## Bos taurus Ig-like domain-containing protein (G5E5T5)

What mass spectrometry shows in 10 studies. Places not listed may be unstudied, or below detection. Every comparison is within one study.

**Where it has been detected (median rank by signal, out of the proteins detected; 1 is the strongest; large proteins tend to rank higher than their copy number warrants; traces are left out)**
  Brie cheese (microbial community with Bos taurus) [#13 of 1400 (1 study)]
  cottage cheese (microbial community with Bos taurus) [#16 of 700 (1 study)]
  kefir (microbial community with Bos taurus) [#12 of 390 (1 study)]
  sour cream (microbial community with Bos taurus) [#19 of 400 (1 study)]
  yogurt (microbial community with Bos taurus) [#23 of 580 (1 study)]
  testis [#97 of 4400 (1 study)]
  milk [#34 of 280 (2 studies, 15 to 54)]
  blood plasma [#64 of 220 (2 studies, 13 to 120)]
  skeletal muscle [#330 of 940 (1 study)]
  anterior pituitary [#820 of 3800 (1 study)]
  submandibular gland [#2200 of 3100 (1 study)]

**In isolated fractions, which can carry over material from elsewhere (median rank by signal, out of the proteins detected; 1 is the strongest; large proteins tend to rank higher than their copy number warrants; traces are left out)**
  blood serum, filter-retained particles [#91 of 1100 (1 study)]
  uterine fluid, extracellular vesicles [#480 of 2100 (1 study)]